## Elongin-C (ELOC), Canis lupus [E2R129]

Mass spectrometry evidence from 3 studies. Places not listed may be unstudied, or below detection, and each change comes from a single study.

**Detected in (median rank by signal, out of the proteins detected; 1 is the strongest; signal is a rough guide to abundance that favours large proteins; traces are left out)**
endothelial colony-forming cells	rank 710 of 7200 (1 study)
SI-6 cells (Canis lupus familiaris with Influenza A virus)	rank 400 of 1300 (1 study)
MDCK cells (Canis lupus familiaris with Influenza A virus)	rank 460 of 1300 (1 study)

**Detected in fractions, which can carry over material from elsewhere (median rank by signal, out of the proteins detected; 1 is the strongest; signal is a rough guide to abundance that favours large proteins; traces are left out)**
distal colon, mucus	rank 820 of 3600 (1 study)